# Kinesin-like protein KIN-14A (KIN14A), Arabidopsis thaliana

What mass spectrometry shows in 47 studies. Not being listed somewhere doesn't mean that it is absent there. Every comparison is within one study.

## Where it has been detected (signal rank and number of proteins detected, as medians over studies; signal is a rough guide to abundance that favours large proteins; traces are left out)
leaf epidermis	no. 650 of 3700 (1 study)
leaf	no. 980 of 2800 (11 studies, middle half 770 to 1400)
shoot	no. 1300 of 4400 (5 studies, 870 to 3500)
leaf epidermis (Arabidopsis thaliana with Fusarium graminearum)	no. 1200 of 3600 (1 study)
rosette	no. 1200 of 3100 (4 studies, 980 to 1700)
seedling	no. 1700 of 4700 (13 studies, middle half 1200 to 2000)
cell suspension culture	no. 1900 of 4800 (1 study)
seedling (Arabidopsis thaliana with Actinacidiphila cocklensis)	no. 1500 of 2400 (1 study)
seedling (Arabidopsis thaliana with Actinacidiphila bryophytorum)	no. 1500 of 2400 (1 study)
whole plant	no. 2500 of 4600 (5 studies, 920 to 3800)
root	no. 3200 of 6600 (3 studies, 2400 to 3800)

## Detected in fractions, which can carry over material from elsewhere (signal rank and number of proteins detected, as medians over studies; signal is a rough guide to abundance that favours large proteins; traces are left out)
leaf nuclei, nuclear extract	no. 340 of 1600 (1 study)
leaf, ammonium sulfate fraction	no. 340 of 1300 (1 study)
chloroplasts	no. 920 of 3700 (1 study)

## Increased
24 h white light vs 0 h (etiolated) — whole seedlings of Arabidopsis thaliana Col-0 grown 3 days in the dark — 2.2x (n=3)
48 h white light vs 0 h (etiolated) — whole seedlings of Arabidopsis thaliana Col-0 grown 3 days in the dark — 2.7x (n=3)
72 h white light vs 0 h (etiolated) — whole seedlings of Arabidopsis thaliana Col-0 grown 3 days in the dark — 5.1x (n=3)
96 h white light vs 0 h (etiolated) — whole seedlings of Arabidopsis thaliana Col-0 grown 3 days in the dark — 6.4x (n=3)
nitrogen starvation vs control with nitrogen, in atg5 knockout — Arabidopsis thaliana plants — 2.4x (n=4)
nitrogen starvation vs control with nitrogen, in atg8 nine-gene mutant — Arabidopsis thaliana plants — 1.5x (n=4)

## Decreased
lincomycin vs untreated, in Col-0 — 6-day-old Arabidopsis thaliana Col-0 seedlings — 2.6x (n=3)
nitrogen starvation vs control with nitrogen — Arabidopsis thaliana Col-0 plants — 1.9x (n=4)
nitrogen starvation vs control with nitrogen, in atg7 knockout — Arabidopsis thaliana plants — 1.6x (n=4)

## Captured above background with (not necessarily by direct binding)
MKK1-TurboID pull-down vs TurboID alone — streptavidin-enriched biotinylated proteins from aerial parts of estradiol-induced transgenic Arabidopsis thaliana plants — 11x (n=3)
BIN2-YFP-TurboID vs YFP-YFP-TurboID proximity labeling — transgenic Arabidopsis thaliana seedlings expressing TurboID fusions, grown 16 days on 14N or 15N medium — 4.2x (n=2)
GFP-AGO1 pull-down vs Col-0 (no GFP) control pull-down, both after 1 h at 37°C — anti-GFP pull-downs from Arabidopsis thaliana seedlings — quantified only in GFP-AGO1 bait (n=4)
PNET1-TurboID pull-down vs wild type — streptavidin pull-downs of biotinylated proteins from 4-day-old Arabidopsis thaliana seedlings — quantified only in PNET1-TurboID (n=2)
SWP73B-YFP pull-down vs YFP-only control — anti-GFP pull-downs from three-week-old Arabidopsis thaliana plants — 2x (n=6)
TurboID-YFP-LTI6b pull-down vs untagged rhm1-1 background — streptavidin pull-downs from biotin-treated rhm1-1 mutant seedlings expressing TurboID-YFP-LTI6b vs streptavidin pull-downs from biotin-treated rhm1-1 mutant seedlings without TurboID construct — 6.3x (n=3)